== PE O-34:1 ==

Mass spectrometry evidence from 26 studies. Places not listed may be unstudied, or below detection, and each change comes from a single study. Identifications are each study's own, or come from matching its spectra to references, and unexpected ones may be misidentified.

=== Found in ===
* heart (Mus musculus) | 3 studies
* blood plasma (Mus musculus) | 3 studies
* liver (Mus musculus) | 3 studies
* cerebral cortex (Mus musculus) | 2 studies
* blood serum (Mus musculus) | 2 studies
* brain organoids (Homo sapiens) | 1 study
* HEK293T cells (Homo sapiens) | 1 study
* blood plasma (Homo sapiens) | 1 study
* MIA PaCa-2 cells (Homo sapiens) | 1 study
* frontal cortex (Homo sapiens) | 1 study
* HT-1080 cells (Homo sapiens) | 1 study
* testis (Mus musculus) | 1 study
* epididymal adipose tissue (Mus musculus) | 1 study
* skeletal muscle (Mus musculus) | 1 study
* cerebellum (Mus musculus) | 1 study
* hippocampus (Mus musculus) | 1 study
* hypothalamus (Mus musculus) | 1 study
* medulla (Mus musculus) | 1 study
* midbrain (Mus musculus) | 1 study
* olfactory bulb (Mus musculus) | 1 study
* pons (Mus musculus) | 1 study
* thalamus (Mus musculus) | 1 study
* basal ganglia (Mus musculus) | 1 study
* brain (Mus musculus) | 1 study
* spinal cord (Mus musculus) | 1 study
* heart ventricle (Mus musculus) | 1 study
* mPDAC1 cells (Mus musculus) | 1 study
* pancreatic cancer cells (Mus musculus) | 1 study
* blood serum (Rattus norvegicus) | 1 study
* hippocampus (Rattus norvegicus) | 1 study
* gastrocnemius muscle (Rattus norvegicus) | 1 study
* heart (Rattus norvegicus) | 1 study
* kidney (Rattus norvegicus) | 1 study
* lung (Rattus norvegicus) | 1 study
* brown adipose tissue (Rattus norvegicus) | 1 study

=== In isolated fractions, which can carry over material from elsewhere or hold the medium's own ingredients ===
* skeletal muscle, mitochondria (Homo sapiens) | 1 study
* frontal cortex, extracellular vesicles (Homo sapiens) | 1 study
* skeletal muscle, mitochondria (Mus musculus) | 1 study
* kidney cortex, mitochondria (Rattus norvegicus) | 1 study

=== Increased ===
* blood plasma of 26-week-old female mice | alkylglycerol diet vs standard chow, in dilated cardiomyopathy | 7.5-fold (n=7)
* blood plasma of 26-week-old female mice | alkylglycerol diet vs standard chow, in non-transgenic mice | 6.7-fold (n=11)
* blood plasma of 26-week-old male mice | alkylglycerol diet vs standard chow, in dilated cardiomyopathy | 3.7-fold (n=8)
* left ventricle heart tissue of mice | infarct region 24 h after ischemia/reperfusion vs sham control | 2-fold (n=6)
* left ventricle heart tissue of mice | infarct region 3 days after ischemia/reperfusion vs sham control | 1.6-fold (n=6)
* heart of 75-day-old mice | CHCHD10 S55L mutant vs wild type, both on control diet | 2.7-fold (n=8)
* ventricles of 26-week-old female mice | dilated cardiomyopathy vs non-transgenic, both on standard chow | 2.2-fold (n=8)
* ventricles of 26-week-old female mice | alkylglycerol diet vs standard chow, in dilated cardiomyopathy | 4.7-fold (n=7)
* ventricles of 26-week-old female mice | alkylglycerol diet vs standard chow, in non-transgenic mice | 12-fold (n=11)
* ventricles of 26-week-old male mice | dilated cardiomyopathy vs non-transgenic, both on standard chow | 1.8-fold (n=7); this study has 2 more such comparisons
* liver of male C57BL/6J mice | aged (112 weeks) vs young (8 weeks) | 1.8-fold (n=5)
* KrasG12D; Trp53-null mouse pancreatic ductal adenocarcinoma cells (mPDAC1) cultured in RPMI-1640 | lipid-depleted vs lipid-replete serum, in RPMI | 3.4-fold (n=3)
* KrasG12D; Trp53-null mouse pancreatic ductal adenocarcinoma cells (mPDAC1) cultured in TIFM supplemented with 1.149 mM arginine vs KrasG12D; Trp53-null mouse pancreatic ductal adenocarcinoma cells (mPDAC1) cultured in TIFM | arginine supplementation (1.149 mM) vs none, in TIFM with lipid-replete serum | 2.1-fold (n=3)

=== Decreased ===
* blood plasma of adult male FVB/NJ mice | streptozotocin-induced diabetes (16 weeks) vs non-diabetic vehicle | 2.1-fold (n=6)
* brain of Plp1-iCKO-Myrf mice | Cre-positive (Myrf loss) vs Cre-negative, 12 weeks after tamoxifen | 1.6-fold (n=5)
* cerebral cortex of male C57BL/6J mice | aged (112 weeks) vs young (8 weeks) | 2.4-fold (n=5)
* heart of 75-day-old mice | high fat diet vs control diet, in CHCHD10 S55L heterozygous mice | 2-fold (n=8)
* mouse pancreatic ductal adenocarcinoma mPDAC1 cells cultured in tumor interstitial fluid medium (TIFM) | alpha-eleostearic acid (50 uM, 24 h) vs vehicle, in TIFM | 1.8-fold (n=3)
* mouse pancreatic ductal adenocarcinoma mPDAC1 cells cultured in TIFM supplemented with arginine (1.149 mM) | alpha-eleostearic acid (50 uM, 24 h) vs vehicle, in TIFM plus arginine | 1.6-fold (n=3)
* spinal cord of Plp1-iCKO-Myrf mice | Cre-positive (Myrf loss) vs Cre-negative, 12 weeks after tamoxifen | 2.9-fold (n=5)
* spinal cord of Plp1-iCKO-Myrf mice | Cre-positive (Myrf loss) vs Cre-negative, 18 weeks after tamoxifen | 2.8-fold (n=8)
* spinal cord of Plp1-iCKO-Myrf mice | Cre-positive (Myrf loss) vs Cre-negative, 24 weeks after tamoxifen | 2.5-fold (n=3)